Title: Rattus norvegicus Rbm27 RNA binding motif protein 27 [F1M1R4]

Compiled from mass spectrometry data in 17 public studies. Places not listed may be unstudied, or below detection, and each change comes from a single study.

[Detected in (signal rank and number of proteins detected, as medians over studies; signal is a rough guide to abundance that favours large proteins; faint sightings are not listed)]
R28 cells  #840 of 4200 (1 study)
heart primordium  #1400 of 7200 (1 study)
primitive heart tube  #1800 of 7100 (1 study)
INS-1 cells  #1900 of 5000 (1 study)
spermatids  #1900 of 4200 (1 study)
testis  #2300 of 5600 (1 study)
spermatocytes  #2000 of 4300 (1 study)
cardiomyocytes  #2300 of 5500 (1 study)
INS-1E cells  #3400 of 10000 (1 study)
NR8383 cells  #2700 of 6000 (1 study)
atrial cardiomyocytes  #2700 of 4400 (1 study)
bone marrow mesenchymal stromal cells  #3500 of 7300 (1 study)
neurointermediate lobe of pituitary  #3700 of 7000 (1 study)
kidney  #4100 of 7600 (2 studies, 3400 to 4900)
cultured neuronal cells  #4200 of 6300 (1 study)
heart  #4400 of 6700 (1 study)
frontal cortex  #4500 of 6700 (1 study)

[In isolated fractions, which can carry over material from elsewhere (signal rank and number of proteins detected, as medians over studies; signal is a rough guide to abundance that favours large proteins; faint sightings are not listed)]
INS-1E cells, membranes  #1700 of 9300 (1 study)
INS-1E cells, nucleus  #2200 of 9300 (1 study)

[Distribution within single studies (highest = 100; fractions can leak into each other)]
testis 100, kidney 24, lung 23
fractions of INS-1E cells: membranes 100, nucleus 75, whole 37, cytoplasm 5

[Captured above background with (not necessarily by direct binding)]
UV crosslinked vs non-crosslinked, phenylephrine-treated cells — RNA-interactome-capture pull-downs from cultured neonatal rat cardiomyocytes — 11-fold (n=2)

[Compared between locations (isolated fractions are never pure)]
cytoplasm vs total lysate — Rattus norvegicus INS-1E cells — 12-fold lower (n=3)
membrane fraction vs total lysate — Rattus norvegicus INS-1E cells — 2.2-fold higher (n=3)
nucleus vs total lysate — Rattus norvegicus INS-1E cells — 1.9-fold higher (n=3)
testis vs kidney — Rattus norvegicus — 4.2-fold higher (n=4)